# trm732 (tRNA (32-2'-O)-methyltransferase regulator trm732), Schizosaccharomyces pombe

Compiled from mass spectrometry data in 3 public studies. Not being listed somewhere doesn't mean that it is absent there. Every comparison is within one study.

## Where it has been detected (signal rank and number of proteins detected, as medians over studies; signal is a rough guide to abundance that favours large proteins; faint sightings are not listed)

• cultured cells | rank 1500 of 3000 (2 studies, 1300 to 1700)

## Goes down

• fission yeast p41-nmt1:slp1 cells grown in EMM; thiamine (4 h, slp1 repression) vs 0 h: 1.7-fold (n=4)
• Schizosaccharomyces pombe whole-cell lysates; phosphate-free medium for 4 h vs before starvation: 1.4-fold
• Schizosaccharomyces pombe whole-cell lysates; phosphate-free medium for 8 h vs before starvation: 1.7-fold
• Schizosaccharomyces pombe whole-cell lysates; phosphate-free medium for 12 h vs before starvation: 2.1-fold
• Schizosaccharomyces pombe whole-cell lysates; phosphate-free medium for 24 h vs before starvation: 2.6-fold